Title: 2'-5'-oligoadenylate synthase 3 (Oas3) in Mus musculus

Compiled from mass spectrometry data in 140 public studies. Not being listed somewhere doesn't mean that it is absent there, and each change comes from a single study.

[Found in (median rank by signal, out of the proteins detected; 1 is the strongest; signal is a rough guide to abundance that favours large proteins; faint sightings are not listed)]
• blood myeloid cells [#720 of 6000 (1 study)]
• bone marrow-derived macrophages [#730 of 5100 (11 studies, middle half 600 to 1300)]
• cytotoxic T cells [#900 of 6600 (5 studies, 720 to 1100)]
• RAW264.7 cells (Mus musculus with Streptococcus suis) [#650 of 2800 (1 study)]
• ML-1 cells [#1100 of 7000 (1 study)]
• RAW264.7 cells [#920 of 5100 (4 studies, 390 to 1600)]
• reticulocytes [#590 of 2000 (1 study)]
• immortalized bone marrow-derived macrophages [#900 of 4400 (5 studies, 860 to 2800)]
• spinal cord macrophages [#1300 of 8400 (1 study)]
• lung neutrophils [#910 of 4000 (2 studies, 380 to 1400)]
• N9 microglia [#1200 of 6300 (1 study)]
• bone marrow neutrophils [#1000 of 4100 (2 studies, 970 to 1000)]
• Th17 cells [#1100 of 4600 (2 studies, 1000 to 1100)]
• preosteoclasts [#1200 of 5600 (1 study)]
• CD8+ T cells [#1400 of 6500 (12 studies, middle half 1000 to 1900)]
• MutuDC cells [#1600 of 6400 (1 study)]
• immortalized macrophages [#1300 of 3400 (2 studies, 410 to 2200)]
• femur [#1800 of 6200 (1 study)]
• CD4+ T cells [#1900 of 7100 (5 studies, 1300 to 3500)]
• small intestine [#1700 of 5200 (1 study)]
• forearm bone [#1900 of 6400 (1 study)]
• splenic CD4+ T cells [#1000 of 1700 (1 study)]
• BV-2 cells [#2000 of 6100 (4 studies, 1300 to 2400)]
• pelvis [#2100 of 6100 (1 study)]
• synovial fluid cells [#1600 of 3100 (1 study)]
• pericytes [#2000 of 5000 (1 study)]
• cecal submucosal edema [#1300 of 2100 (1 study)]
• activated splenocytes [#2100 of 5000 (1 study)]
• cultured microglia [#2500 of 7000 (1 study)]
• Th2 cells [#2500 of 7200 (2 studies, 1400 to 3600)]
• bone marrow inflammatory monocytes [#2500 of 6700 (1 study)]
• bone marrow-derived dendritic cells (Mus musculus with Murine coronavirus) [#1600 of 2600 (1 study)]
• bone marrow monocytes [#2000 of 4100 (1 study)]
• calvaria [#2100 of 4600 (1 study)]
• IMG microglial cells [#2800 of 7700 (2 studies, 2600 to 3000)]
• T-cell blasts [#2100 of 4100 (1 study)]
• bone marrow [#2900 of 7600 (2 studies, 2800 to 3000)]
• colon [#3000 of 8200 (4 studies, 2300 to 3600)]
• naive CD8+ T cells [#2300 of 4700 (2 studies, 1800 to 2800)]
• lymph node T cells [#3000 of 7000 (1 study)]
• γδT17 cells [#2800 of 6100 (1 study)]
• T cells [#3100 of 6800 (2 studies, 2600 to 3700)]
• spleen [#3500 of 8200 (6 studies, 2200 to 5700)]
• induced regulatory T cells [#2400 of 3800 (1 study)]
• intestine [#2700 of 4500 (1 study)]
• peritoneal macrophages [#3300 of 6800 (1 study)]
• colon epithelial cells [#3500 of 7300 (2 studies, 2600 to 4400)]
• naive CD4+ T cells [#2600 of 3800 (1 study)]
• embryonic fibroblasts [#3800 of 8000 (2 studies, 3300 to 4300)]
• J774A.1 cells [#3300 of 5900 (1 study)]
• intestinal crypts [#2800 of 4100 (1 study)]
• large intestine [#4000 of 7300 (1 study)]
• B cells [#3900 of 6800 (2 studies, 3200 to 4700)]
• thymus [#4500 of 8000 (1 study)]
• AML cells [#3800 of 5600 (1 study)]
• liver [#4200 of 6500 (7 studies, 2600 to 6100)]
• lung [#4400 of 6300 (3 studies, 3300 to 6700)]
• liver sinusoidal endothelial cells [#4400 of 6500 (1 study)]

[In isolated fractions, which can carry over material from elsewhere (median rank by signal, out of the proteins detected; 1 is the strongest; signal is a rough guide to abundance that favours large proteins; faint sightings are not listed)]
• J774 macrophages, light membranes [#210 of 3100 (1 study)]
• MH-S cells, extracellular vesicles [#500 of 4300 (1 study)]
• RAW264.7 cells, phagosomes [#480 of 2800 (1 study)]
• blood plasma, extracellular vesicles [#420 of 1500 (1 study)]
• bone marrow, cytoplasm [#1500 of 8000 (1 study)]

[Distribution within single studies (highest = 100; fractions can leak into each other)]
• BV-2 cells 100, cultured microglia 72
• small intestine 100, bone marrow 55, large intestine 38, spleen 37, down to lung 13
• fractions of 4T1 cells: large extracellular vesicles 100, 2800 g pellet 34, small extracellular vesicles 30, blebbisomes 16

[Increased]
• primary B cells from mouse lymph nodes, activated in culture; LPS + IL-4 stimulation vs naive: 13-fold (n=3)
• primary B cells from mouse lymph nodes; MYCi361 vs untreated, both activated: 1.9-fold (n=3)
• CD19+ B cells sorted from lymph nodes of adult C57BL/6 mice; LPS and IL-4 (24 h) vs naive: 5.9-fold (n=3)
• splenic CD23+ B cells from mice, purified and stimulated in vitro; TLR9 ligand added vs none, in wild-type B cells stimulated with anti-IgM and anti-CD40: 1.9-fold (n=4)
• splenic CD23+ B cells from mice, purified and stimulated in vitro; TLR9 ligand added vs none, in Rock1 knockout B cells stimulated with anti-IgM and anti-CD40: 1.8-fold (n=4)
• mouse Ba/F3 pro-B cells expressing JAK2 V617F; Ybx1 shRNA knockdown vs non-targeting shRNA: 1.8-fold (n=4)
• mouse Ba/F3 cells expressing FLT3-ITD with the insertion in the juxtamembrane domain; quizartinib (24 h) vs untreated: 1.6-fold (n=4)
• FACS-sorted blood progenitor cells from mice; GATA-2 -77 enhancer mutant vs wild type: 6.1-fold (n=3)
• cytoplasmic fraction of bone marrow cells from INR leukemic mice co-cultured with bone marrow endothelial cells; Compound 27 Elovl1 inhibitor (5 days) vs vehicle: 1.8-fold (n=3)
• membrane fraction of bone marrow cells from INR leukemic mice co-cultured with bone marrow endothelial cells; Compound 27 Elovl1 inhibitor (7 days) vs vehicle: 3-fold (n=3)
• bone marrow-derived macrophages from mice; LPS (48 h) vs untreated, wild type: 1.7-fold (n=3)
• bone marrow-derived macrophages differentiated in vitro with M-CSF from C57BL/6J mice; LPS (10 ng/ml, 24 h) vs untreated: 1.6-fold (n=4)
• 20,000×g organelle pellet of bone marrow-derived macrophages from mice; Spg11 knockout vs wild type, both after LPS priming and intracellular LPS: 1.6-fold (n=4)
• EpCAM+ colonic epithelial cells sorted from distal colon of C57BL/6 mice; wild-type C. rodentium-attached cells (6 dpi) vs uninfected: 1.7-fold (n=3)
• EpCAM+ colonic epithelial cells sorted from distal colon of C57BL/6 mice; CRM12 C. rodentium-attached cells (6 dpi) vs uninfected: 1.5-fold (n=3)
• Hoxb8-derived mouse macrophages; Borcs7 knockout vs vector control: 2-fold (n=8)
• immortalized adult-derived mouse microglial (IMG) cells; LPS (24 h) vs untreated, in wild type cells: 3.8-fold (n=3)
• immortalized adult-derived mouse microglial (IMG) cells; LPS (24 h) vs untreated, in Kdm5b knockout cells: 4.6-fold (n=3)
• immortalized bone-marrow-derived macrophages from mice; Pam3CSK4 (100 ng/mL, 6 h) vs untreated: 1.9-fold (n=3)
• immortalized bone-marrow-derived macrophages from mice; extracellular Kdo2-lipid A (1 ng/mL, 24 h) vs untreated: 1.7-fold (n=3)
• immortalized bone-marrow-derived macrophages from mice; Pam3CSK4 priming then transfected Kdo2-lipid A vs untreated: 2.1-fold (n=3)
• immortalized bone-marrow-derived macrophages from mice; Pam3CSK4 priming then transfected lipid IVa vs untreated: 1.7-fold (n=3)
• immortalized mouse macrophages with CRISPR MARCKS knockout; LPS (24 h) vs untreated, in MARCKS knockout cells: 1.7-fold (n=3)
• J774.2 mouse macrophage cells; Mycobacterium tuberculosis infection (MOI 5, 24 h) vs uninfected: 2.1-fold (n=3)
• liver of mice; CDAHFD vs regular chow: 2.2-fold (n=6)
• liver of adult mice fed a high-fat, high-fructose, high-cholesterol (HFFC) diet; arachidonic acid-rich ARASCO oil diet vs standard HFFC diet, in Faah S268D knock-in mice: 2-fold (n=7)
• cytoplasmic fraction of livers from 3-month-old C57BL/6 mice; hepatocyte-specific Atg7 knockout vs control: 18-fold
• liver of mice; high-fat diet vs normal chow diet: 1.7-fold (n=8)
• macrophages differentiated in culture from mouse Hoxb8 progenitors with M-CSF; LPS (100 ng/ml, 24 h) vs untrained: 3.3-fold (n=4)
• macrophages differentiated in culture from mouse Hoxb8 progenitors with M-CSF; poly(I:C) (10 µg/ml, 24 h) vs untrained: 4.9-fold (n=4)
• MutuDC dendritic cell line from mouse; CpG vs mock: 2.8-fold (n=3)
• RAW264.7-Dox-Cas9 mouse macrophage cells with Cas9 induced by doxycycline; LPS vs untreated, in ROSA control knockout cells: 1.7-fold (n=3)
• back skin of adult mice; imiquimod with vehicle gel vs vehicle gel only: 1.9-fold (n=6)

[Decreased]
• primary B cells from mouse lymph nodes; activated vs naive: 45-fold (n=3)
• B cells purified from lymph nodes of adult C57BL/6 mice; anti-CD40 (40 h) vs naive: 7.7-fold (n=3)
• B cells purified from lymph nodes of adult C57BL/6 mice; anti-CD40 + IL-4 (40 h) vs naive: 1.6-fold (n=3)
• B cells purified from lymph nodes of adult C57BL/6 mice; anti-IgM (40 h) vs naive: quantified only in naive (n=3)
• B cells purified from lymph nodes of adult C57BL/6 mice; anti-IgM + anti-CD40 (40 h) vs naive: 13-fold (n=3); this study has 2 more such comparisons
• mouse C3H10T1/2 cells; Acly shRNA knockdown vs control: 4.4-fold (n=3)
• primary CD4+ T cells from mice transduced with an empty vector; CD3/CD28 activation for 24 h vs non-stimulated, empty vector: 2.4-fold (n=4)
• primary CD4+ T cells from mice transduced with an empty vector; CD3/CD28 activation for 48 h vs non-stimulated, empty vector: 2.6-fold (n=4)
• CD8+ T cells from wild-type mice; CD3/CD28 stimulation for 48 h vs not stimulated, Foxk1 knockout: 4.1-fold (n=4)
• decellularized extracellular matrix of colon from mice; DSS colitis day 80 vs healthy: 5.2-fold (n=5)
• mouse HL-1 cardiomyocyte cells; hypoxia (10% O2) 24 h vs normoxia: 2-fold (n=3)
• Hoxb8-immortalized myeloid progenitors from C57BL/6 mice differentiated into macrophages in culture; CCDC134 knockout vs control sgRen: 2.3-fold (n=4)
• immortalized adult-derived mouse microglial (IMG) cells; Kdm5b knockout pool vs wild type: 1.9-fold (n=3)
• immortalized adult-derived mouse microglial (IMG) cells; Kdm5b knockout pool vs wild type, both untreated: 2.4-fold (n=3)
• immortalized adult-derived mouse microglial (IMG) cells; Kdm5b knockout pool vs wild type, both with 50 mM ethanol for 24 h: 2.4-fold (n=3)
• immortalized adult-derived mouse microglial (IMG) cells; Kdm5b knockout pool vs wild type, both with interleukin-4 for 24 h: 2.3-fold (n=3)
• immortalized adult-derived mouse microglial (IMG) cells; Kdm5b knockout pool vs wild type, both with LPS for 24 h: 2-fold (n=3)
• immortalized bone-marrow-derived macrophages from mice; extracellular lipid IVa vs extracellular Kdo2-lipid A (1 ng/mL, 24 h): 1.6-fold (n=3)
• cytoplasmic fraction of livers from 3-month-old C57BL/6 mice; p62 T352A knock-in vs p62 wild type, both with hepatocyte Atg7 knockout: 15-fold
• sorted blood reticulocytes of mice; Ypel5 conditional knockout vs wild type: 1.5-fold (n=3)
• sorted blood reticulocytes of mice; Ube2h conditional knockout (Vav1-Cre) vs wild type: 2.5-fold (n=3)
• back skin of adult mice; cligosiban vs vehicle gel, both with imiquimod: 2.1-fold (n=6)
• murine T cells; hypoxia vs normoxia, wild type: 1.7-fold (n=4)

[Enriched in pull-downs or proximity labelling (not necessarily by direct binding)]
• nucleic acid affinity pull-downs from lysates of mouse RAW 264.7 macrophages; poly(A:U) vs poly(U): 1300-fold (n=4)

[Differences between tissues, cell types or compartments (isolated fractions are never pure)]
• Mus musculus bone marrow monocytes; CD11b-high vs CD11b-low precursors, both from control mice: quantified only in iOCP control (n=4)
• Mus musculus; cTECs vs mTECs: 1.3-fold lower (n=3)
• Mus musculus T-cell blasts; TIS vs parental cell lysate: 2.8-fold lower (n=3)
• Mus musculus T-cell blasts; exosomes vs parental cell lysate: 7.3-fold lower (n=3)
• Mus musculus T-cell blasts; TIS vs parental cell lysate: 6.5-fold lower (n=3)
• Mus musculus T-cell blasts; exosomes vs parental cell lysate: 6-fold lower (n=3)